Arabidopsis thaliana Serine carboxypeptidase-like 11 (SCPL11)

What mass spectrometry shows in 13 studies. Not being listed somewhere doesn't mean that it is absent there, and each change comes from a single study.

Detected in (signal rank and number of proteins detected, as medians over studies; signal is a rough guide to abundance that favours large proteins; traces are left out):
whole plant; #1700 of 7700 (2 studies, 1100 to 2400)
root; #1900 of 5700 (6 studies, 1000 to 5500)
seedling; #3600 of 6200 (4 studies, 3000 to 4300)

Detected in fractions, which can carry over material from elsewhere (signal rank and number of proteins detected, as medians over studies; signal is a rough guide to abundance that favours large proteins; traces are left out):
hypocotyl, cytosol; #550 of 2900 (1 study)
leaf apoplast, apoplastic fluid; #460 of 1800 (1 study)
leaf apoplast, apoplastic fluid (Arabidopsis thaliana with Albugo laibachii); #520 of 2000 (1 study)

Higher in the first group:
Arabidopsis thaliana Col-0 plants; nitrogen starvation vs control with nitrogen: 1.6-fold (n=4)
Arabidopsis thaliana plants; nitrogen starvation vs control with nitrogen, in atg5 knockout: 5.1-fold (n=4)